== DUF148 domain-containing protein (CELE_K02F3.9), Caenorhabditis elegans ==

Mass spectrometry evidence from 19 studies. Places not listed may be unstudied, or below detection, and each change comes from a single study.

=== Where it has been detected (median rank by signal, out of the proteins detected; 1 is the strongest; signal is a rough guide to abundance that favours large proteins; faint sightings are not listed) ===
* young adult: #700 of 4900 (3 studies, 370 to 1200)
* adult worm: #790 of 1900 (1 study)
* dauer larva: #1100 of 3100 (1 study)
* whole body: #1400 of 4900 (4 studies, 980 to 2100)
* whole animal: #1600 of 5200 (2 studies, 1200 to 2100)
* whole organism: #1400 of 3800 (5 studies, 920 to 2400)
* larva: #2100 of 3300 (1 study)

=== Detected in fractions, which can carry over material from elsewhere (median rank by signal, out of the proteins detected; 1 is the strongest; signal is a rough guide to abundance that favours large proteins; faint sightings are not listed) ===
* whole-animal lysate, soluble fraction: #940 of 4000 (1 study)

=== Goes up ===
* adult day 10 vs adult day 1 — single whole adult Caenorhabditis elegans worms — 2.1x (n=10)
* adult day 5 vs adult day 1 — single whole adult Caenorhabditis elegans worms — 3x (n=11)
* UV-B (60 mJ/cm2, 6 h) vs mock treatment — whole L1 larvae of Caenorhabditis elegans (wild type N2) — 1.9x (n=5)
* UV-B (60 mJ/cm2, 6 h) vs mock treatment — whole L1 larvae of Caenorhabditis elegans lin-52(n771) mutants — 1.7x (n=5)
* day 5 vs day 1 of adulthood, wild type — whole adult C. elegans worms — 1.5x (n=4)
* daf-2(e1370) vs wild type, both at day 15 of adulthood — whole adult C. elegans worms — 2.9x (n=4)

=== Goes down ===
* mobility class C vs mobility class A — single whole aged Caenorhabditis elegans worms — 4x (n=10)
* mobility class C vs mobility class B — single whole aged Caenorhabditis elegans worms — 3.8x (n=10)
* L3 larvae (exiting dauer) vs dauer larvae — whole daf-2(e1370) mutant Caenorhabditis elegans larvae — 9.9x (n=3)
* day 15 vs day 1 of adulthood, wild type — whole adult C. elegans worms — 2.1x (n=4)

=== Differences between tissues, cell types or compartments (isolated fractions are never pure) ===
* gonad vs intestine, tissue pooled from five worms — Caenorhabditis elegans — 3x lower (n=4)